## Triacylglycerols in pooled human reference plasma (NIST SRM 1950)

This standard reference plasma was pooled from 100 adults aged 40 to 50 of both sexes, with an ethnic makeup matching the US population. Triacylglycerols, the main transport form of fat in lipoproteins, were measured by liquid chromatography–mass spectrometry. They are listed by their total acyl carbons and double bonds.

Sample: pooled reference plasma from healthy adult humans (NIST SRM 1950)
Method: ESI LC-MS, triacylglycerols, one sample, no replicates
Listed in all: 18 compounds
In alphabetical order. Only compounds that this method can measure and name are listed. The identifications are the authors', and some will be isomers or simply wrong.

TG 48:1
TG 48:2
TG 50:0
TG 50:1
TG 50:2
TG 50:3
TG 50:4
TG 52:1
TG 52:2
TG 52:3
TG 52:4
TG 52:5
TG 54:2
TG 54:3
TG 54:4
TG 54:5
TG 54:6
TG 56:6